Title: Staphylococcus aureus aldH1, 4,4'-diaponeurosporen-aldehyde dehydrogenase

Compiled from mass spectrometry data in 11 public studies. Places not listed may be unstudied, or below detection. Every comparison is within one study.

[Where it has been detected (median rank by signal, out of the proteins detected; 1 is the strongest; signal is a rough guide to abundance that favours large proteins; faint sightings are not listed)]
cultured cells  rank 480 of 1400 (9 studies, middle half 320 to 570)

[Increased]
A549 cell infection environment vs TSB medium — ciprofloxacin-resistant Staphylococcus aureus (strain NCTC 8325 background) — 2-fold (n=3)
3.13 µM I16 vs DMSO, exponential phase — Staphylococcus aureus NCTC 8325 cultures in exponential growth phase — 1.7-fold (n=3)

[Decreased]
monensin-resistant mutant 1 vs susceptible parent strain — Staphylococcus aureus USA300 JE2 strains grown in Mueller-Hinton broth — 1.6-fold (n=2)
monensin-resistant mutant 2 vs susceptible parent strain — Staphylococcus aureus USA300 JE2 strains grown in Mueller-Hinton broth — 2.1-fold (n=2)
monensin-resistant mutant 3 vs susceptible parent strain — Staphylococcus aureus USA300 JE2 strains grown in Mueller-Hinton broth — 1.9-fold (n=2)
monensin-resistant mutant 4 vs susceptible parent strain — Staphylococcus aureus USA300 JE2 strains grown in Mueller-Hinton broth — 1.6-fold (n=2)

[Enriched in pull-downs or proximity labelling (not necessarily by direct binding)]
MpPPyneOX probe pull-down vs DMSO control pull-down — streptavidin pull-downs of desthiobiotin-clicked proteins from Staphylococcus aureus NCTC 8325 cells — 6.2-fold (n=3)